**Lipid changes in the mouse infarct border zone 24 hours after myocardial ischemia/reperfusion**

Mice underwent temporary ligation of the left anterior descending coronary artery followed by reperfusion. After 24 hours, myocardium bordering the infarct was dissected under a light microscope and compared with left ventricle from sham-operated mice sampled at the same interval. Lipids were measured by targeted LC-MS/MS.

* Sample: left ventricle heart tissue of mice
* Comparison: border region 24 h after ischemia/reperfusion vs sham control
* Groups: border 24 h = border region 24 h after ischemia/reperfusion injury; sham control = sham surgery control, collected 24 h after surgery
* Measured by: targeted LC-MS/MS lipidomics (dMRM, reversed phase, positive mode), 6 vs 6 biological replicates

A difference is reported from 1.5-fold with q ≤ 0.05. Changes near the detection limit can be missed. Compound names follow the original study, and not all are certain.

Of 230 compounds compared, 27 were higher and 2 lower in “border 24 h” than in “sham control”.

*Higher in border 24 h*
Name,Factor,q
CE 20:2,15x,0.02
CE 24:4,7.1x,0.002
CE 24:5,5.3x,0.0009
HexCer 18:1;O2/16:0,4.9x,0.0008
PS 34:2,4.8x,0.0008
LPC O-18:1,4.6x,0.0008
HexCer 18:1;O2/24:1,4.4x,0.0009
PS 34:1,4.4x,0.0001
CE 22:4,4.4x,0.002
CE 22:6,4.3x,0.0008
CE 22:5,3.9x,0.002
Cer 18:0;O2/24:0,3.5x,0.003
CE 20:5,3.4x,0.005
CE 20:4,3.1x,0.005
CE 20:3,2.9x,0.005
HexCer 18:1;O2/24:0,2.8x,0.006
LPC O-16:0,2.8x,0.005
HexCer 18:1;O2/22:0,2.7x,0.02
Cer 18:0;O2/24:1,2.7x,0.005
LPC O-18:0,2.6x,0.01
PC 32:2,2.5x,0.02
LPC 14:0,2.5x,0.002
SM 34:2,2.2x,0.04
LPC 16:1,2x,0.03
PC 30:0,1.9x,0.03
PI 32:1,1.9x,0.04
SM 34:0,1.8x,0.01

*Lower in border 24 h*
Compound,Factor,q
DG 18:2_20:3,2.5x,0.008
DG 18:1_20:3,2.1x,0.02

The rise in cholesteryl esters, hexosylceramides, phosphatidylserines and ether-linked lysophosphatidylcholines mirrors the infarct itself in weaker form. This fits inflammatory cells spreading into the border zone. Because the border was defined by its appearance under a light microscope, some infarct tissue may be included.